# Rattus norvegicus Smarcd1 – SWI/SNF related, matrix associated, actin dependent regulator of chromatin, subfamily d, member 1

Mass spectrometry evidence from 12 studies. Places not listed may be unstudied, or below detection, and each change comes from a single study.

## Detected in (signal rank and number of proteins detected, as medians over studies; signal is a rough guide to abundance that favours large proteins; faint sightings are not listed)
  heart primordium: no. 880 of 7200 (1 study)
  primitive heart tube: no. 2100 of 7100 (1 study)
  INS-1E cells: no. 3100 of 10000 (1 study)
  atrial cardiomyocytes: no. 2200 of 4400 (1 study)
  thymus: no. 2200 of 3800 (1 study)
  hippocampus: no. 3500 of 8500 (2 studies, 3100 to 3900)
  bone marrow mesenchymal stromal cells: no. 3500 of 7300 (1 study)
  cortical neurons: no. 2800 of 4700 (1 study)
  frontal cortex: no. 3600 of 6700 (1 study)
  INS-1 cells: no. 3100 of 5000 (1 study)

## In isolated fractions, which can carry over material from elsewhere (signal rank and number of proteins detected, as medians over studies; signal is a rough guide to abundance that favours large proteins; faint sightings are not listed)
  forebrain, nucleus: no. 160 of 850 (1 study)
  INS-1E cells, nucleus: no. 1000 of 9300 (1 study)
  INS-1E cells, membranes: no. 2400 of 9300 (1 study)

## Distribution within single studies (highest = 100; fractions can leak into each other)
  fractions of INS-1E cells: nucleus 100, membranes 19, whole 14, cytoplasm 1

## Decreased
  MCAO with 7 days reperfusion vs sham, in right cerebral cortex of adult rats: 1.9× (n=4)

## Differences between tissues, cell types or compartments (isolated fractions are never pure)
  cytoplasm vs total lysate, in Rattus norvegicus INS-1E cells: 21× lower (n=3)
  nucleus vs total lysate, in Rattus norvegicus INS-1E cells: 6× higher (n=3)